Caenorhabditis elegans hmg-3 – FACT complex subunit ssrp1-B

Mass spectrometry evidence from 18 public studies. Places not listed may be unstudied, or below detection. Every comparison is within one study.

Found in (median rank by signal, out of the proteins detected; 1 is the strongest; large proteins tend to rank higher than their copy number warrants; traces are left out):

- gonad: no. 970 of 2500 (1 study)
- adult worm: no. 940 of 1900 (1 study)
- whole animal: no. 1800 of 5200 (2 studies, 1400 to 2100)
- whole organism: no. 1800 of 4100 (6 studies, 1600 to 2300)
- young adult: no. 2400 of 5400 (1 study)
- whole body: no. 2600 of 5200 (4 studies, 1900 to 3500)
- gravid adult: no. 2200 of 3400 (1 study)
- L4 larva: no. 4100 of 6000 (1 study)

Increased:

- adult day 10 vs adult day 1 — single whole adult Caenorhabditis elegans worms — 2× (n=10)
- adult day 10 vs adult day 5 — single whole adult Caenorhabditis elegans worms — 2.1× (n=10)

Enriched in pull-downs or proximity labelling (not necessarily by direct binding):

- MSTR-1::TurboID pull-down vs wild-type N2 (no TurboID) — streptavidin pull-downs from L4-stage Caenorhabditis elegans worms grown on OP50 with biotin at 25 C — quantified only in MSTR-1 TurboID (n=3)
- DAF-16::TurboID pull-down vs control line pull-down, wild-type background — streptavidin pull-downs of biotinylated proteins from whole Caenorhabditis elegans animals — 30× (n=3)

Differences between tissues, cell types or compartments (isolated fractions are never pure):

- gonad vs intestine, tissue pooled from five worms — Caenorhabditis elegans — 10× higher (n=4)